**Proteins of the human BxPC-3 pancreatic cancer cell line**

BxPC-3 is an epithelial cell line established from a human pancreatic adenocarcinoma. Whole-cell lysates of cells grown in RPMI-1640 with fetal bovine serum were analysed by label-free shotgun LC-MS/MS, with proteins quantified by spectral counting.

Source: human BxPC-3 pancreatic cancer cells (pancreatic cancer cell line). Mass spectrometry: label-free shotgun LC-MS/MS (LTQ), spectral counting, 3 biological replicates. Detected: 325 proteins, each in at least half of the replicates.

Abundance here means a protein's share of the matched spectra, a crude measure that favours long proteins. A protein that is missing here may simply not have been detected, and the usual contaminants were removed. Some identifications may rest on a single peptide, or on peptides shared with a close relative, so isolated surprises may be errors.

| symbol | accession | description | share (%) |
| --- | --- | --- | --- |
| PKM | P14618 | Pyruvate kinase PKM | 2.1 |
| KRT19 | P08727 | Keratin, type I cytoskeletal 19 | 2 |
| FLNA | P21333 | Filamin-A | 1.8 |
| KRT8 | P05787 | Keratin, type II cytoskeletal 8 | 1.6 |
| KRT7 | P08729 | Keratin, type II cytoskeletal 7 | 1.6 |
| HSP90AB1 | P08238 | Heat shock protein HSP 90-beta | 1.5 |
| HSP90AA1 | P07900 | Heat shock protein HSP 90-alpha | 1.4 |
| ACTN4 | O43707 | Alpha-actinin-4 | 1.4 |
| ACTB | P60709 | Actin, cytoplasmic 1 | 1.3 |
| TUBB4B | P68371 | Tubulin beta-4B chain | 1.2 |
| ACTA2 | P62736 | Actin, aortic smooth muscle | 1.2 |
| TUBB | P07437 | Tubulin beta chain | 1.2 |
| ANXA2 | P07355 | Annexin A2 | 1.2 |
| MYH9 | P35579 | Myosin-9 | 1.2 |
| ALDOA | P04075 | Fructose-bisphosphate aldolase A | 1.1 |
| HSPA8 | P11142 | Heat shock cognate 71 kDa protein | 1.1 |
| GAPDH | P04406 | Glyceraldehyde-3-phosphate dehydrogenase | 1 |
| EEF1A1 | P68104 | Elongation factor 1-alpha 1 | 0.98 |
| TUBB4A | P04350 | Tubulin beta-4A chain | 0.97 |
| TUBB2A | Q13885 | Tubulin beta-2A chain | 0.95 |
| MSN | P26038 | Moesin | 0.92 |
| ENO1 | P06733 | Alpha-enolase | 0.9 |
| TUBA1A | Q71U36 | Tubulin alpha-1A chain | 0.86 |
| ACTBL2 | Q562R1 | Beta-actin-like protein 2 | 0.85 |
| EEF2 | P13639 | Elongation factor 2 | 0.82 |
| KRT18 | P05783 | Keratin, type I cytoskeletal 18 | 0.8 |
| ANXA2P2 | A6NMY6 | Putative annexin A2-like protein | 0.8 |
| TUBA1C | Q9BQE3 | Tubulin alpha-1C chain | 0.78 |
| HSPD1 | P10809 | 60 kDa heat shock protein, mitochondrial | 0.66 |
| ANXA1 | P04083 | Annexin A1 | 0.66 |
| EZR | P15311 | Ezrin | 0.66 |
| TUBA3C | P0DPH7 | Tubulin alpha-3C chain | 0.65 |
| TUBB3 | Q13509 | Tubulin beta-3 chain | 0.64 |
| H4C1 | P62805 | Histone H4 | 0.63 |
| PPIA | P62937 | Peptidyl-prolyl cis-trans isomerase A | 0.63 |
| TPI1 | P60174 | Triosephosphate isomerase | 0.63 |
| ACTN1 | P12814 | Alpha-actinin-1 | 0.63 |
| TUBA4A | P68366 | Tubulin alpha-4A chain | 0.62 |
| SERPINH1 | P50454 | Serpin H1 | 0.62 |
| TUBA1B | P68363 | Tubulin alpha-1B chain | 0.61 |
| SFN | P31947 | 14-3-3 protein sigma | 0.58 |
| HSPA5 | GRP78_HUMAN | 78 kDa glucose-regulated protein | 0.57 |
| PRDX1 | Q06830 | Peroxiredoxin-1 | 0.57 |
| TUBA3E | Q6PEY2 | Tubulin alpha-3E chain | 0.57 |
| LMNA | P02545 | Prelamin-A/C | 0.56 |
| FLNB | O75369 | Filamin-B | 0.55 |
| POTEE | Q6S8J3 | POTE ankyrin domain family member E | 0.54 |
| HSPA1A | HSP71_HUMAN | Heat shock 70 kDa protein 1A/1B | 0.52 |
| HNRNPM | P52272 | Heterogeneous nuclear ribonucleoprotein M | 0.52 |
| PGK1 | P00558 | Phosphoglycerate kinase 1 | 0.48 |
| HSP90AB3P | Q58FF7 | Putative heat shock protein HSP 90-beta-3 | 0.47 |
| YWHAZ | P63104 | 14-3-3 protein zeta/delta | 0.47 |
| TUBB6 | Q9BUF5 | Tubulin beta-6 chain | 0.47 |
| EEF1A2 | Q05639 | Elongation factor 1-alpha 2 | 0.47 |
| PFN1 | P07737 | Profilin-1 | 0.45 |
| POTEF | A5A3E0 | POTE ankyrin domain family member F | 0.45 |
| HSP90B1 | P14625 | Endoplasmin | 0.44 |
| FSCN1 | Q16658 | Fascin | 0.44 |
| PLEC | Q15149 | Plectin | 0.43 |
| PDIA3 | P30101 | Protein disulfide-isomerase A3 | 0.42 |
| YWHAB | P31946 | 14-3-3 protein beta/alpha | 0.42 |
| HSPA2 | P54652 | Heat shock-related 70 kDa protein 2 | 0.42 |
| LDHB | P07195 | L-lactate dehydrogenase B chain | 0.41 |
| ATP5F1A | P25705 | ATP synthase F(1) complex subunit alpha, mitochondrial | 0.4 |
| TBB8L_HUMAN | TBB8L_HUMAN | Tubulin beta-8 chain-like protein LOC260334 | 0.4 |
| YWHAG | P61981 | 14-3-3 protein gamma | 0.38 |
| HSPA1L | P34931 | Heat shock 70 kDa protein 1-like | 0.38 |
| TUBA8 | Q9NY65 | Tubulin alpha-8 chain | 0.38 |
| H2BC12L | P57053 | Histone H2B type F-S | 0.37 |
| RDX | P35241 | Radixin | 0.37 |
| CFL1 | P23528 | Cofilin-1 | 0.37 |
| TKT | P29401 | Transketolase | 0.36 |
| EEF1G | P26641 | Elongation factor 1-gamma | 0.36 |
| H2BC13 | Q99880 | Histone H2B type 1-L | 0.35 |
| H2BC26 | Q8N257 | Histone H2B type 3-B | 0.35 |
| H2AC4 | P04908 | Histone H2A type 1-B/E | 0.35 |
| ATP5F1B | P06576 | ATP synthase F(1) complex subunit beta, mitochondrial | 0.35 |
| HNRNPA2B1 | P22626 | Heterogeneous nuclear ribonucleoproteins A2/B1 | 0.35 |
| POTEKP | Q9BYX7 | Putative beta-actin-like protein 3 | 0.35 |
| LCP1 | P13796 | Plastin-2 | 0.34 |
| HSP90AA2P | Q14568 | Heat shock protein HSP 90-alpha A2 | 0.33 |
| LDHA | P00338 | L-lactate dehydrogenase A chain | 0.33 |
| TAGLN2 | P37802 | Transgelin-2 | 0.31 |
| POTEI | P0CG38 | POTE ankyrin domain family member I | 0.31 |
| GPI | P06744 | Glucose-6-phosphate isomerase | 0.31 |
| HSP90AB2P | Q58FF8 | Putative heat shock protein HSP 90-beta 2 | 0.3 |
| HSPA6 | P17066 | Heat shock 70 kDa protein 6 | 0.3 |
| HSP90AA4P | Q58FG1 | Putative heat shock protein HSP 90-alpha A4 | 0.3 |
| SLC25A5 | P05141 | ADP/ATP translocase 2 | 0.3 |
| HNRNPK | P61978 | Heterogeneous nuclear ribonucleoprotein K | 0.29 |
| TUBB8 | Q3ZCM7 | Tubulin beta-8 chain | 0.29 |
| H2BC3 | P33778 | Histone H2B type 1-B | 0.29 |
| YWHAH | Q04917 | 14-3-3 protein eta | 0.28 |
| VIM | P08670 | Vimentin | 0.28 |
| ANXA5 | P08758 | Annexin A5 | 0.26 |
| S100A11 | P31949 | Protein S100-A11 | 0.26 |
| RPL4 | P36578 | Large ribosomal subunit protein uL4 | 0.26 |
| GSTP1 | P09211 | Glutathione S-transferase P | 0.26 |
| EIF4A1 | P60842 | Eukaryotic initiation factor 4A-I | 0.26 |
| TPM3 | P06753 | Tropomyosin alpha-3 chain | 0.26 |
| NPM1 | P06748 | Nucleophosmin | 0.26 |
| NCL | P19338 | Nucleolin | 0.25 |
| GNB2L1 | GBLP_HUMAN | Guanine nucleotide-binding protein subunit beta-2-like 1 | 0.24 |
| FLNC | Q14315 | Filamin-C | 0.24 |
| H2BC20P | Q6DN03 | Putative histone H2B type 2-C | 0.24 |
| EEF1D | P29692 | Elongation factor 1-delta | 0.24 |
| H2AC7 | P20671 | Histone H2A type 1-D | 0.24 |
| YWHAE | P62258 | 14-3-3 protein epsilon | 0.23 |
| ACTN2 | P35609 | Alpha-actinin-2 | 0.23 |
| HSPB1 | P04792 | Heat shock protein beta-1 | 0.23 |
| PPIB | P23284 | Peptidyl-prolyl cis-trans isomerase B | 0.23 |
| LGALS1 | P09382 | Galectin-1 | 0.22 |
| NME2 | P22392 | Nucleoside diphosphate kinase B | 0.22 |
| H2AC6 | Q93077 | Histone H2A type 1-C | 0.22 |
| RPLP0 | P05388 | Large ribosomal subunit protein uL10 | 0.22 |
| G6PD | P11413 | Glucose-6-phosphate 1-dehydrogenase | 0.21 |
| RPLP0P6 | Q8NHW5 | Putative ribosomal protein uL10-like | 0.21 |
| VCP | P55072 | Transitional endoplasmic reticulum ATPase | 0.21 |
| RPS3A | P61247 | Small ribosomal subunit protein eS1 | 0.21 |
| ACTN3 | Q08043 | Alpha-actinin-3 | 0.21 |
| KRT20 | P35900 | Keratin, type I cytoskeletal 20 | 0.21 |
| SLC25A6 | P12236 | ADP/ATP translocase 3 | 0.21 |
| MYL6 | P60660 | Myosin light polypeptide 6 | 0.19 |
| PLS3 | P13797 | Plastin-3 | 0.19 |
| AHCY | P23526 | Adenosylhomocysteinase | 0.19 |
| PCNA | P12004 | Proliferating cell nuclear antigen | 0.19 |
| TGM2 | P21980 | Protein-glutamine gamma-glutamyltransferase 2 | 0.19 |
| HNRNPC | P07910 | Heterogeneous nuclear ribonucleoproteins C1/C2 | 0.19 |
| POTEJ | P0CG39 | POTE ankyrin domain family member J | 0.19 |
| H2BC1 | Q96A08 | Histone H2B type 1-A | 0.17 |
| ENO3 | P13929 | Beta-enolase | 0.17 |
| HSPE1 | P61604 | 10 kDa heat shock protein, mitochondrial | 0.17 |
| H2AC1 | Q96QV6 | Histone H2A type 1-A | 0.17 |
| MYH11 | P35749 | Myosin-11 | 0.17 |
| P4HB | P07237 | Protein disulfide-isomerase | 0.17 |
| PGAM1 | P18669 | Phosphoglycerate mutase 1 | 0.17 |
| TUBB1 | Q9H4B7 | Tubulin beta-1 chain | 0.16 |
| RPL11 | P62913 | Large ribosomal subunit protein uL5 | 0.16 |
| SH3BGRL3 | Q9H299 | SH3 domain-binding glutamic acid-rich-like protein 3 | 0.16 |
| DES | P17661 | Desmin | 0.16 |
| GFAP | P14136 | Glial fibrillary acidic protein | 0.15 |
| CCT3 | P49368 | T-complex protein 1 subunit gamma | 0.15 |
| NME1 | P15531 | Nucleoside diphosphate kinase A | 0.15 |
| CCT6A | P40227 | T-complex protein 1 subunit zeta | 0.14 |
| AHNAK | Q09666 | Neuroblast differentiation-associated protein AHNAK | 0.14 |
| S100A2 | P29034 | Protein S100-A2 | 0.14 |
| HSPA7 | P48741 | Putative heat shock 70 kDa protein 7 | 0.14 |
| RPS15A | P62244 | Small ribosomal subunit protein uS8 | 0.14 |
| PARK7 | Q99497 | Parkinson disease protein 7 | 0.14 |
| CLIC1 | O00299 | Chloride intracellular channel protein 1 | 0.14 |
| HNRNPH1 | P31943 | Heterogeneous nuclear ribonucleoprotein H | 0.14 |
| SPTBN4 | Q9H254 | Spectrin beta chain, non-erythrocytic 4 | 0.14 |
| CNN2 | Q99439 | Calponin-2 | 0.14 |
| RAN | P62826 | GTP-binding nuclear protein Ran | 0.14 |
| RPL21 | P46778 | Large ribosomal subunit protein eL21 | 0.14 |
| PCBP2 | Q15366 | Poly(rC)-binding protein 2 | 0.14 |
| SLC25A4 | P12235 | ADP/ATP translocase 1 | 0.14 |
| RPLP2 | P05387 | Large ribosomal subunit protein P2 | 0.14 |
| TXN | P10599 | Thioredoxin | 0.14 |
| EIF5A | P63241 | Eukaryotic translation initiation factor 5A-1 | 0.14 |
| RPS2 | P15880 | Small ribosomal subunit protein uS5 | 0.12 |
| TCP1 | P17987 | T-complex protein 1 subunit alpha | 0.12 |
| H2AZ2 | Q71UI9 | Histone H2A.V | 0.12 |
| ARF4 | P18085 | ADP-ribosylation factor 4 | 0.12 |
| H2AC21 | Q8IUE6 | Histone H2A type 2-B | 0.12 |
| MIF | P14174 | Macrophage migration inhibitory factor | 0.12 |
| ARHGDIB | P52566 | Rho GDP-dissociation inhibitor 2 | 0.12 |
| TPT1 | P13693 | Translationally-controlled tumor protein | 0.12 |
| MYH10 | P35580 | Myosin-10 | 0.12 |
| RPS3 | P23396 | Small ribosomal subunit protein uS3 | 0.12 |
| CCT8 | P50990 | T-complex protein 1 subunit theta | 0.12 |
| ENO2 | P09104 | Gamma-enolase | 0.12 |
| HMGB1 | P09429 | High mobility group protein B1 | 0.12 |
| EIF4A2 | Q14240 | Eukaryotic initiation factor 4A-II | 0.12 |
| HNRNPA1 | P09651 | Heterogeneous nuclear ribonucleoprotein A1 | 0.12 |
| RPL6 | Q02878 | Large ribosomal subunit protein eL6 | 0.12 |
| RPL7 | P18124 | Large ribosomal subunit protein uL30 | 0.12 |
| TPM1 | P09493 | Tropomyosin alpha-1 chain | 0.12 |
| CAP1 | Q01518 | Adenylyl cyclase-associated protein 1 | 0.12 |
| EIF5AL1 | Q6IS14 | Eukaryotic translation initiation factor 5A-1-like | 0.12 |
| MYH14 | Q7Z406 | Myosin-14 | 0.12 |
| MDH2 | P40926 | Malate dehydrogenase, mitochondrial | 0.12 |
| RHOC | P08134 | Rho-related GTP-binding protein RhoC | 0.11 |
| CCT4 | P50991 | T-complex protein 1 subunit delta | 0.11 |
| RPL18 | Q07020 | Large ribosomal subunit protein eL18 | 0.11 |
| RPS27A | P62979 | Ubiquitin-ribosomal protein eS31 fusion protein | 0.11 |
| S100A10 | P60903 | Protein S100-A10 | 0.11 |
| CFL2 | Q9Y281 | Cofilin-2 | 0.1 |
| MYL6B | P14649 | Myosin light chain 6B | 0.1 |
| CALR | P27797 | Calreticulin | 0.1 |
| RPL3 | P39023 | Large ribosomal subunit protein uL3 | 0.1 |
| PTGES3 | Q15185 | Prostaglandin E synthase 3 | 0.1 |
| H3C1 | P68431 | Histone H3.1 | 0.1 |
| RPS9 | P46781 | Small ribosomal subunit protein uS4 | 0.1 |
| SERPINB5 | P36952 | Serpin B5 | 0.1 |
| RPS12 | P25398 | Small ribosomal subunit protein eS12 | 0.1 |
| PCBP1 | Q15365 | Poly(rC)-binding protein 1 | 0.1 |
| RPL7A | P62424 | Large ribosomal subunit protein eL8 | 0.1 |
| ALDOC | P09972 | Fructose-bisphosphate aldolase C | 0.1 |
| PNP | P00491 | Purine nucleoside phosphorylase | 0.09 |
| TXNDC5 | Q8NBS9 | Thioredoxin domain-containing protein 5 | 0.09 |
| GOT2 | P00505 | Aspartate aminotransferase, mitochondrial | 0.09 |
| RPL30 | P62888 | Large ribosomal subunit protein eL30 | 0.09 |
| HSP90B2P | Q58FF3 | Putative endoplasmin-like protein | 0.09 |
| PTMA | P06454 | Prothymosin alpha | 0.088 |
| SRSF3 | P84103 | Serine/arginine-rich splicing factor 3 | 0.088 |
| HSP90AA5P | Q58FG0 | Putative heat shock protein HSP 90-alpha A5 | 0.088 |
| HSP90AB4P | Q58FF6 | Putative heat shock protein HSP 90-beta 4 | 0.088 |
| RPS20 | P60866 | Small ribosomal subunit protein uS10 | 0.088 |
| AGR2 | O95994 | Anterior gradient protein 2 homolog | 0.088 |
| PLS1 | Q14651 | Plastin-1 | 0.088 |
| VDAC2 | P45880 | Non-selective voltage-gated ion channel VDAC2 | 0.088 |
| RPS25 | P62851 | Small ribosomal subunit protein eS25 | 0.088 |
| CLTC | Q00610 | Clathrin heavy chain 1 | 0.088 |
| PDIA4 | P13667 | Protein disulfide-isomerase A4 | 0.088 |
| H3-5 | Q6NXT2 | Histone H3.3C | 0.088 |
| NQO1 | P15559 | NAD(P)H dehydrogenase [quinone] 1 | 0.088 |
| PSMA6 | P60900 | Proteasome subunit alpha type-6 | 0.088 |
| RPL15 | P61313 | Large ribosomal subunit protein eL15 | 0.088 |
| PRDX4 | Q13162 | Peroxiredoxin-4 | 0.086 |
| VCL | P18206 | Vinculin | 0.086 |
| TALDO1 | P37837 | Transaldolase | 0.086 |
| HNRNPD | Q14103 | Heterogeneous nuclear ribonucleoprotein D0 | 0.086 |
| RPS19 | P39019 | Small ribosomal subunit protein eS19 | 0.086 |
| PRDX2 | P32119 | Peroxiredoxin-2 | 0.086 |
| CBX3 | Q13185 | Chromobox protein homolog 3 | 0.086 |
| TUBAL3 | A6NHL2 | Tubulin alpha chain-like 3 | 0.086 |
| RHOA | P61586 | Transforming protein RhoA | 0.086 |
| PPIAL4A | Q9Y536 | Peptidyl-prolyl cis-trans isomerase A-like 4A | 0.086 |
| ALDH1A3 | P47895 | Retinaldehyde dehydrogenase 3 | 0.085 |
| RPS4X | P62701 | Small ribosomal subunit protein eS4, X isoform | 0.085 |
| PGAM4 | Q8N0Y7 | Probable phosphoglycerate mutase 4 | 0.085 |
| CANX | P27824 | Calnexin | 0.085 |
| HNRNPF | P52597 | Heterogeneous nuclear ribonucleoprotein F | 0.07 |
| RAB7A | P51149 | Ras-related protein Rab-7a | 0.07 |
| RPL22 | P35268 | Large ribosomal subunit protein eL22 | 0.07 |
| CRIP1 | P50238 | Cysteine-rich protein 1 | 0.07 |
| HNRNPU | Q00839 | Heterogeneous nuclear ribonucleoprotein U | 0.07 |
| FASN | P49327 | Fatty acid synthase | 0.07 |
| RPL5 | P46777 | Large ribosomal subunit protein uL18 | 0.07 |
| LIMA1 | Q9UHB6 | LIM domain and actin-binding protein 1 | 0.07 |
| HSPA9 | GRP75_HUMAN | Stress-70 protein, mitochondrial | 0.07 |
| COX5A | P20674 | Cytochrome c oxidase subunit 5A, mitochondrial | 0.07 |
| ASPDH | ASPD_HUMAN | Putative L-aspartate dehydrogenase | 0.07 |
| RPL12 | P30050 | Large ribosomal subunit protein uL11 | 0.07 |
| EEF1B2 | P24534 | Elongation factor 1-beta | 0.07 |
| MYOF | Q9NZM1 | Myoferlin | 0.07 |
| TARS1 | P26639 | Threonine--tRNA ligase 1, cytoplasmic | 0.07 |
| GSTO1 | P78417 | Glutathione S-transferase omega-1 | 0.07 |
| EIF4A3 | P38919 | Eukaryotic initiation factor 4A-III | 0.07 |
| H2AX | P16104 | Histone H2AX | 0.068 |
| CTNND1 | O60716 | Catenin delta-1 | 0.068 |
| GANAB | Q14697 | Neutral alpha-glucosidase AB | 0.068 |
| PGK2 | P07205 | Phosphoglycerate kinase 2 | 0.068 |
| CTNNA1 | P35221 | Catenin alpha-1 | 0.068 |
| RPL13A | P40429 | Large ribosomal subunit protein uL13 | 0.068 |
| NME2P1 | O60361 | Putative nucleoside diphosphate kinase | 0.068 |
| CAPN1 | P07384 | Calpain-1 catalytic subunit | 0.068 |
| DDOST | P39656 | Dolichyl-diphosphooligosaccharide--protein glycosyltransferase 48 kDa subunit | 0.068 |
| CCT7 | Q99832 | T-complex protein 1 subunit eta | 0.068 |
| CAV1 | Q03135 | Caveolin-1 | 0.068 |
| RPL23A | P62750 | Large ribosomal subunit protein uL23 | 0.068 |
| LASP1 | Q14847 | LIM and SH3 domain protein 1 | 0.068 |
| RPS18 | P62269 | Small ribosomal subunit protein uS13 | 0.068 |
| HNRNPCL1 | O60812 | Heterogeneous nuclear ribonucleoprotein C-like 1 | 0.068 |
| RPS11 | P62280 | Small ribosomal subunit protein uS17 | 0.068 |
| PA2G4 | Q9UQ80 | Proliferation-associated protein 2G4 | 0.068 |
| HNRNPA1L2 | Q32P51 | Heterogeneous nuclear ribonucleoprotein A1-like 2 | 0.068 |
| RPS26 | P62854 | Small ribosomal subunit protein eS26 | 0.068 |
| SET | Q01105 | Protein SET | 0.067 |
| RPSA | P08865 | Small ribosomal subunit protein uS2 | 0.067 |
| ARPC4 | P59998 | Actin-related protein 2/3 complex subunit 4 | 0.067 |
| TFRC | P02786 | Transferrin receptor protein 1 | 0.054 |
| MYL12B | O14950 | Myosin regulatory light chain 12B | 0.054 |
| UBA52 | P62987 | Ubiquitin-ribosomal protein eL40 fusion protein | 0.054 |
| DSP | P15924 | Desmoplakin | 0.054 |
| STMN4 | Q9H169 | Stathmin-4 | 0.054 |
| S100A14 | Q9HCY8 | Protein S100-A14 | 0.054 |
| PCBP3 | P57721 | Poly(rC)-binding protein 3 | 0.054 |
| TPD52L2 | O43399 | Tumor protein D54 | 0.054 |
| DHRS9 | Q9BPW9 | Dehydrogenase/reductase SDR family member 9 | 0.054 |
| ANXA10 | Q9UJ72 | Annexin A10 | 0.052 |
| CAPZA1 | P52907 | F-actin-capping protein subunit alpha-1 | 0.052 |
| PHB | PHB_HUMAN | Prohibitin | 0.052 |
| NONO | Q15233 | Non-POU domain-containing octamer-binding protein | 0.052 |
| RPL8 | P62917 | Large ribosomal subunit protein uL2 | 0.052 |
| SNRPD3 | P62318 | Small nuclear ribonucleoprotein Sm D3 | 0.052 |
| AKR1B10 | O60218 | Aldo-keto reductase family 1 member B10 | 0.052 |
| CTSD | P07339 | Cathepsin D | 0.052 |
| CCT6B | Q92526 | T-complex protein 1 subunit zeta-2 | 0.052 |
| TXNDC17 | Q9BRA2 | Thioredoxin domain-containing protein 17 | 0.052 |
| FKBP1A | P62942 | Peptidyl-prolyl cis-trans isomerase FKBP1A | 0.052 |
| CROCC | Q5TZA2 | Rootletin | 0.052 |
| PRDX6 | P30041 | Peroxiredoxin-6 | 0.052 |
| RPL27A | P46776 | Large ribosomal subunit protein uL15 | 0.052 |
| TRAP1 | Q12931 | Heat shock protein 75 kDa, mitochondrial | 0.052 |
| TMOD2 | Q9NZR1 | Tropomodulin-2 | 0.052 |
| Q56UQ5 | Q56UQ5 | TPT1-like protein | 0.052 |
| RPLP1 | P05386 | Large ribosomal subunit protein P1 | 0.052 |
| SARNP | P82979 | SAP domain-containing ribonucleoprotein | 0.052 |
| NDE1 | Q9NXR1 | Nuclear distribution protein nudE homolog 1 | 0.052 |
| COL15A1 | P39059 | Collagen alpha-1(XV) chain | 0.052 |
| LMNB1 | P20700 | Lamin-B1 | 0.052 |
| QRICH2 | Q9H0J4 | Glutamine-rich protein 2 | 0.052 |
| VPS35 | Q96QK1 | Vacuolar protein sorting-associated protein 35 | 0.052 |
| PKLR | P30613 | Pyruvate kinase PKLR | 0.052 |
| TMSB10 | P63313 | Thymosin beta-10 | 0.052 |
| CAPZB | P47756 | F-actin-capping protein subunit beta | 0.052 |
| RPL27 | P61353 | Large ribosomal subunit protein eL27 | 0.052 |
| ZNF185 | O15231 | Zinc finger protein 185 | 0.052 |
| EFTUD2 | Q15029 | 116 kDa U5 small nuclear ribonucleoprotein component | 0.052 |
| NASP | P49321 | Nuclear autoantigenic sperm protein | 0.052 |
| STMN1 | P16949 | Stathmin | 0.052 |
| PRKCSH | P14314 | Glucosidase 2 subunit beta | 0.052 |
| XRCC5 | P13010 | X-ray repair cross-complementing protein 5 | 0.052 |
| ACTR2 | P61160 | Actin-related protein 2 | 0.05 |
| PTBP1 | P26599 | Polypyrimidine tract-binding protein 1 | 0.05 |
| CSE1L | P55060 | Exportin-2 | 0.05 |
| CCT5 | P48643 | T-complex protein 1 subunit epsilon | 0.05 |
| PRSS3 | P35030 | Trypsin-3 | 0.05 |
| MT1X | P80297 | Metallothionein-1X | 0.05 |
| PRDX5 | P30044 | Peroxiredoxin-5, mitochondrial | 0.05 |
| PRDX3 | P30048 | Thioredoxin-dependent peroxide reductase, mitochondrial | 0.05 |
| CD59 | P13987 | CD59 glycoprotein | 0.05 |
| DYNC1H1 | Q14204 | Cytoplasmic dynein 1 heavy chain 1 | 0.05 |

Keratins 19, 8, 7 and 18 rank near the top alongside pyruvate kinase, filamin-A and heat shock proteins, consistent with a simple epithelial, ductal-type carcinoma cell. 14-3-3 sigma (SFN), an epithelial protein often raised in pancreatic carcinomas, is also among the abundant proteins. The smooth muscle actin probably reflects peptides shared with cytoplasmic actins.